== Mus musculus RIKEN cDNA 0610009B22 gene (0610009B22Rik) ==

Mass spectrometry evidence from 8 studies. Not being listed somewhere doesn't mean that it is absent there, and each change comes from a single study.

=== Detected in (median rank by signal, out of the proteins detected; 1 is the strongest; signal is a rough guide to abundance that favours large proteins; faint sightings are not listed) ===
* lens fiber cells; #1400 of 2300 (1 study)
* pancreatic epithelial cells; #3300 of 5400 (1 study)
* IMG microglial cells; #4000 of 8100 (1 study)
* bone marrow-derived macrophages; #3800 of 6300 (2 studies, 3600 to 4000)
* NIH-3T3 cells; #4000 of 6800 (1 study)
* thalamus; #5500 of 8800 (1 study)

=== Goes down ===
* GLP-1RA vs vehicle [hypothalamus of male diet-induced obese C57BL/6J mice]: 1.6× (n=5)